== Danio rerio lamb1b (Laminin, beta 1b) [F1REL9] ==

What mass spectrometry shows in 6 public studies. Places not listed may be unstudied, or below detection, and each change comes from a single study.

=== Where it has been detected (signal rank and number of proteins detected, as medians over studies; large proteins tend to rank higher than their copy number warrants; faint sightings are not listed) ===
• ventricle	no. 460 of 5000 (1 study)
• atrium	no. 940 of 5300 (1 study)
• heart atrium	no. 490 of 830 (1 study)
• eye	no. 1200 of 2700 (1 study)
• gastrointestinal tract	no. 1000 of 1700 (1 study)
• larval trunk	no. 2200 of 5700 (1 study)

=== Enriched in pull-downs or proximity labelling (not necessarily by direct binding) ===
• fully decellularized vs native whole ventricles [ventricles of adult zebrafish hearts]: quantified only in fully decellularized (n=3)
• half-decellularized vs native whole ventricles [ventricles of adult zebrafish hearts]: quantified only in half decellularized (n=3)